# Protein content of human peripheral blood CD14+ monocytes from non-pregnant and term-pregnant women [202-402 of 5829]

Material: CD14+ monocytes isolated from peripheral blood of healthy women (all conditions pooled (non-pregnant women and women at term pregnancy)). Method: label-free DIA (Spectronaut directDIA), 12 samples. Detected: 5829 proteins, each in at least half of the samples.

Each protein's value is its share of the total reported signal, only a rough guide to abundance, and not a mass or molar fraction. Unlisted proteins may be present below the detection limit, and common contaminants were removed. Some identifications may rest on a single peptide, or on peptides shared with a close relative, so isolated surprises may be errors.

rank	gene_name	accession	name	amount (%)
202	TAGLN2	P37802	Transgelin-2	0.061
203	PTMA	P06454	Prothymosin alpha	0.06
204	PRDX5	P30044	Peroxiredoxin-5, mitochondrial	0.06
205	MACROH2A2	Q9P0M6	Core histone macro-H2A.2	0.059
206	CDC42	P60953	Cell division control protein 42 homolog	0.059
207	KCTD12	Q96CX2	BTB/POZ domain-containing protein KCTD12	0.058
208	RNPEP	Q9H4A4	Aminopeptidase B	0.058
209	ARPC3	O15145	Actin-related protein 2/3 complex subunit 3	0.058
210	LAP3	P28838	Cytosol aminopeptidase	0.058
211	DHX9	Q08211	ATP-dependent RNA helicase A	0.057
212	ANXA11	P50995	Annexin A11	0.057
213	RNASE2	P10153	Non-secretory ribonuclease	0.057
214	PSMA7	O14818	Proteasome subunit alpha type-7	0.057
215	GSR	P00390	Glutathione reductase, mitochondrial	0.056
216	H1-4	P10412	Histone H1.4	0.056
217	EIF5A	P63241	Eukaryotic translation initiation factor 5A-1	0.056
218	BLVRB	P30043	Flavin reductase (NADPH)	0.055
219	PPIE	Q9UNP9	Peptidyl-prolyl cis-trans isomerase E	0.055
220	ACTG1	I3L4N8	Actin, cytoplasmic 2	0.055
221	CYBB	P04839	NADPH oxidase 2	0.055
222	GLUD1	P00367	Glutamate dehydrogenase 1, mitochondrial	0.055
223	HADHA	P40939	Trifunctional enzyme subunit alpha, mitochondrial	0.054
224	ATP6V1A	P38606	V-type proton ATPase catalytic subunit A	0.054
225	ANXA4	P09525	Annexin A4	0.053
226	CD14	P08571	Monocyte differentiation antigen CD14	0.053
227	CAPZA2	P47755	F-actin-capping protein subunit alpha-2	0.052
228	IDH2	P48735	Isocitrate dehydrogenase [NADP], mitochondrial	0.052
229	STMN1	P16949	Stathmin	0.052
230	PSME2	Q9UL46	Proteasome activator complex subunit 2	0.052
231	RAC2	B1AH77	Ras-related C3 botulinum toxin substrate 2	0.051
232	ILF2	Q12905	Interleukin enhancer-binding factor 2	0.051
233	MYOF	Q9NZM1	Myoferlin	0.051
234	HSPD1	P10809	60 kDa heat shock protein, mitochondrial	0.05
235	HNRNPL	P14866	Heterogeneous nuclear ribonucleoprotein L	0.05
236	SUB1	P53999	Activated RNA polymerase II transcriptional coactivator p15	0.05
237	FABP5	Q01469	Fatty acid-binding protein 5	0.05
238	HEXB	P07686	Beta-hexosaminidase subunit beta	0.05
239	PRDX3	P30048	Thioredoxin-dependent peroxide reductase, mitochondrial	0.05
240	PCBP2	Q15366	Poly(rC)-binding protein 2	0.05
241	TPP1	O14773	Tripeptidyl-peptidase 1	0.05
242	ACO2	Q99798	Aconitate hydratase, mitochondrial	0.05
243	H2AZ1/H2AZ2	P0C0S5	Histone H2A.Z	0.05
244	COX4I1	P13073	Cytochrome c oxidase subunit 4 isoform 1, mitochondrial	0.05
245	SERPINB10	P48595	Serpin B10	0.05
246	PDCD6IP	Q8WUM4	Programmed cell death 6-interacting protein	0.049
247	TXN	P10599	Thioredoxin	0.049
248	RPL12	P30050	Large ribosomal subunit protein uL11	0.049
249	PSMA1	P25786	Proteasome subunit alpha type-1	0.048
250	ANP32A	P39687	Acidic leucine-rich nuclear phosphoprotein 32 family member A	0.048
251	HLA-DRA	P01903	HLA class II histocompatibility antigen, DR alpha chain	0.048
252	DPYD	Q12882	Dihydropyrimidine dehydrogenase [NADP(+)]	0.048
253	FLNB	O75369	Filamin-B	0.048
254	EZR	P15311	Ezrin	0.048
255	VPS35	Q96QK1	Vacuolar protein sorting-associated protein 35	0.047
256	SQOR	Q9Y6N5	Sulfide:quinone oxidoreductase, mitochondrial	0.047
257	MYO1F	O00160	Unconventional myosin-If	0.047
258	PLBD1	Q6P4A8	Phospholipase B-like 1	0.047
259	TUBB	P07437	Tubulin beta chain	0.046
260	STIP1	P31948	Stress-induced-phosphoprotein 1	0.046
261	RAN	P62826	GTP-binding nuclear protein Ran	0.046
262	PABPC1	P11940	Polyadenylate-binding protein 1	0.046
263	HADHB	P55084	Trifunctional enzyme subunit beta, mitochondrial	0.045
264	PRPF8	Q6P2Q9	Pre-mRNA-processing-splicing factor 8	0.045
265	GLIPR2	Q9H4G4	Golgi-associated plant pathogenesis-related protein 1	0.044
266	SPTAN1	A0A0D9SGF6	Spectrin alpha chain, non-erythrocytic 1	0.044
267	APEX1	P27695	DNA repair nuclease/redox regulator APEX1	0.044
268	FKBP1A	P62942	Peptidyl-prolyl cis-trans isomerase FKBP1A	0.044
269	MYH11	P35749	Myosin-11	0.044
270	DOCK2	Q92608	Dedicator of cytokinesis protein 2	0.044
271	YWHAQ	P27348	14-3-3 protein theta	0.043
272	STAT1	P42224	Signal transducer and activator of transcription 1-alpha/beta	0.043
273	UBE2N	P61088	Ubiquitin-conjugating enzyme E2 N	0.043
274	HLA-DRB1	P01911	HLA class II histocompatibility antigen, DRB1 beta chain	0.043
275	ITGAL	P20701	Integrin alpha-L	0.043
276	PGM1	P36871	Phosphoglucomutase-1	0.043
277	HNRNPH1	P31943	Heterogeneous nuclear ribonucleoprotein H	0.043
278	RPS3	P23396	Small ribosomal subunit protein uS3	0.043
279	SF3B3	Q15393	Splicing factor 3B subunit 3	0.043
280	CD36	P16671	Platelet glycoprotein 4	0.043
281	PRKCSH	K7ELL7	Glucosidase 2 subunit beta	0.042
282	COPA	P53621	Coatomer subunit alpha	0.042
283	CTSB	P07858	Cathepsin B	0.042
284	NONO	Q15233	Non-POU domain-containing octamer-binding protein	0.042
285	RPL5	P46777	Large ribosomal subunit protein uL18	0.042
286	NCF1	P14598	Neutrophil cytosol factor 1	0.042
287	CORO1C	Q9ULV4	Coronin-1C	0.041
288	UGGT1	Q9NYU2	UDP-glucose:glycoprotein glucosyltransferase 1	0.041
289	ITGAX	P20702	Integrin alpha-X	0.041
290	HNRNPUL2	Q1KMD3	Heterogeneous nuclear ribonucleoprotein U-like protein 2	0.041
291	KPNB1	Q14974	Importin subunit beta-1	0.041
292	RPS9	P46781	Small ribosomal subunit protein uS4	0.041
293	SRSF1	Q07955	Serine/arginine-rich splicing factor 1	0.041
294	RPL10A	P62906	Large ribosomal subunit protein uL1	0.04
295	VASP	P50552	Vasodilator-stimulated phosphoprotein	0.04
296	HNRNPM	P52272	Heterogeneous nuclear ribonucleoprotein M	0.04
297	PYGL	P06737	Glycogen phosphorylase, liver form	0.04
298	PGM2	Q96G03	Phosphopentomutase	0.04
299	CPPED1	Q9BRF8	Serine/threonine-protein phosphatase CPPED1	0.039
300	SPTBN1	Q01082	Spectrin beta chain, non-erythrocytic 1	0.039
301	PARK7	Q99497	Parkinson disease protein 7	0.038
302	RPS2	P15880	Small ribosomal subunit protein uS5	0.038
303	DNAJC13	O75165	DnaJ homolog subfamily C member 13	0.038
304	PSMA4	P25789	Proteasome subunit alpha type-4	0.038
305	FTL	P02792	Ferritin light chain	0.038
306	RPS4X	P62701	Small ribosomal subunit protein eS4, X isoform	0.038
307	DYSF	O75923	Dysferlin	0.037
308	SYNCRIP	A0A7I2YQN2	Heterogeneous nuclear ribonucleoprotein Q	0.037
309	RCC2	Q9P258	Protein RCC2	0.037
310	SET	Q01105	Protein SET	0.037
311	CASP1	P29466	Caspase-1	0.037
312	TLN2	Q9Y4G6	Talin-2	0.036
313	SRRM2	Q9UQ35	Serine/arginine repetitive matrix protein 2	0.036
314	IARS1	P41252	Isoleucine--tRNA ligase, cytoplasmic	0.036
315	SERPINB6	P35237	Serpin B6	0.036
316	ZYX	Q15942	Zyxin	0.036
317	PSAP	P07602	Prosaposin	0.036
318	DIAPH1	O60610	Protein diaphanous homolog 1	0.036
319	ENO3	P13929	Beta-enolase	0.036
320	HDGF	P51858	Hepatoma-derived growth factor	0.036
321	ALDOC	P09972	Fructose-bisphosphate aldolase C	0.036
322	CAPN2	P17655	Calpain-2 catalytic subunit	0.036
323	CYBA	P13498	Cytochrome b-245 light chain	0.036
324	CKAP4	Q07065	Cytoskeleton-associated protein 4	0.036
325	GMFG	O60234	Glia maturation factor gamma	0.036
326	DDB1	Q16531	DNA damage-binding protein 1	0.035
327	FLNC	Q14315	Filamin-C	0.035
328	SNRNP200	O75643	U5 small nuclear ribonucleoprotein 200 kDa helicase	0.035
329	EHD1	Q9H4M9	EH domain-containing protein 1	0.035
330	NPC2	P61916	NPC intracellular cholesterol transporter 2	0.035
331	LMAN2	Q12907	Vesicular integral-membrane protein VIP36	0.035
332	LSP1	P33241	Lymphocyte-specific protein 1	0.035
333	SLC25A5	P05141	ADP/ATP translocase 2	0.035
334	RNF213	Q63HN8	E3 ubiquitin-protein ligase RNF213	0.035
335	SOD2	P04179	Superoxide dismutase [Mn], mitochondrial	0.035
336	PSMA6	P60900	Proteasome subunit alpha type-6	0.034
337	PTBP1	P26599	Polypyrimidine tract-binding protein 1	0.034
338	PTGES3	Q15185	Prostaglandin E synthase 3	0.034
339	LAMP2	P13473	Lysosome-associated membrane glycoprotein 2	0.034
340	CYCS	P99999	Cytochrome c	0.034
341	FUBP1	Q96AE4	Far upstream element-binding protein 1	0.034
342	CCT2	P78371	T-complex protein 1 subunit beta	0.034
343	PLEK	P08567	Pleckstrin	0.034
344	EFTUD2	Q15029	116 kDa U5 small nuclear ribonucleoprotein component	0.034
345	ATP6V1B2	P21281	V-type proton ATPase subunit B, brain isoform	0.034
346	ARHGEF1	M0QZR4	Rho guanine nucleotide exchange factor 1	0.034
347	BLVRA	P53004	Biliverdin reductase A	0.034
348	DHX15	O43143	ATP-dependent RNA helicase DHX15	0.033
349	GRB2	P62993	Growth factor receptor-bound protein 2	0.033
350	RPS13	P62277	Small ribosomal subunit protein uS15	0.033
351	PA2G4	Q9UQ80	Proliferation-associated protein 2G4	0.033
352	CNDP2	Q96KP4	Cytosolic non-specific dipeptidase	0.033
353	NCF4	Q15080	Neutrophil cytosol factor 4	0.033
354	UGP2	Q16851	UTP--glucose-1-phosphate uridylyltransferase	0.033
355	PRDX4	Q13162	Peroxiredoxin-4	0.033
356	SNRPD2	P62316	Small nuclear ribonucleoprotein Sm D2	0.032
357	PSMB1	P20618	Proteasome subunit beta type-1	0.032
358	CTSZ	Q9UBR2	Cathepsin Z	0.032
359	NUMA1	Q14980	Nuclear mitotic apparatus protein 1	0.032
360	DDX3X	A0A0D9SF53	RNA helicase	0.032
361	CAPNS1	P04632	Calpain small subunit 1	0.032
362	RPL7A	P62424	Large ribosomal subunit protein eL8	0.032
363	TUBA4A	P68366	Tubulin alpha-4A chain	0.032
364	TMPO	P42167	Lamina-associated polypeptide 2, isoforms beta/gamma	0.032
365	ESYT1	Q9BSJ8	Extended synaptotagmin-1	0.031
366	DBNL	Q9UJU6	Drebrin-like protein	0.031
367	MAPK1	P28482	Mitogen-activated protein kinase 1	0.031
368	YWHAH	Q04917	14-3-3 protein eta	0.031
369	H2BK1	A0A2R8Y619	Histone H2B type 2-K1	0.031
370	ATP1A1	P05023	Sodium/potassium-transporting ATPase subunit alpha-1	0.031
371	EIF3B	P55884	Eukaryotic translation initiation factor 3 subunit B	0.031
372	RPL6	Q02878	Large ribosomal subunit protein eL6	0.031
373	HSD17B4	P51659	Peroxisomal multifunctional enzyme type 2	0.031
374	SNRPD3	P62318	Small nuclear ribonucleoprotein Sm D3	0.031
375	HSPA4	P34932	Heat shock 70 kDa protein 4	0.031
376	H3BN98	H3BN98	40S ribosomal protein S15a	0.031
377	HSPE1	P61604	10 kDa heat shock protein, mitochondrial	0.031
378	SYK	P43405	Tyrosine-protein kinase SYK	0.031
379	EPRS1	P07814	Bifunctional glutamate/proline--tRNA ligase	0.031
380	DDOST	P39656	Dolichyl-diphosphooligosaccharide--protein glycosyltransferase 48 kDa subunit	0.031
381	DBI	P07108	Acyl-CoA-binding protein	0.031
382	RPN2	P04844	Dolichyl-diphosphooligosaccharide--protein glycosyltransferase subunit 2	0.03
383	H1-10	Q92522	Histone H1.10	0.03
384	ERAP1	Q9NZ08	Endoplasmic reticulum aminopeptidase 1	0.03
385	GNB1	P62873	Guanine nucleotide-binding protein G(I)/G(S)/G(T) subunit beta-1	0.03
386	RPLP0	P05388	Large ribosomal subunit protein uL10	0.03
387	RHOG	P84095	Rho-related GTP-binding protein RhoG	0.03
388	EIF3C	Q99613	Eukaryotic translation initiation factor 3 subunit C	0.03
389	DDX5	P17844	Probable ATP-dependent RNA helicase DDX5	0.03
390	SOD1	P00441	Superoxide dismutase [Cu-Zn]	0.03
391	AKR1A1	P14550	Aldo-keto reductase family 1 member A1	0.03
392	FMNL1	O95466	Formin-like protein 1	0.03
393	AIF1	P55008	Allograft inflammatory factor 1	0.03
394	PNP	P00491	Purine nucleoside phosphorylase	0.03
395	PHB2	Q99623	Prohibitin-2	0.03
396	SSB	P05455	Lupus La protein	0.03
397	VDAC1	P21796	Non-selective voltage-gated ion channel VDAC1	0.03
398	CPVL	Q9H3G5	Probable serine carboxypeptidase CPVL	0.029
399	KHSRP	Q92945	Far upstream element-binding protein 2	0.029
400	SNRPB/SNRPN	P14678	Small nuclear ribonucleoprotein-associated proteins B and B'	0.029
401	ARHGAP45	Q92619	Rho GTPase-activating protein 45	0.029
402	CSTB	P04080	Cystatin-B	0.029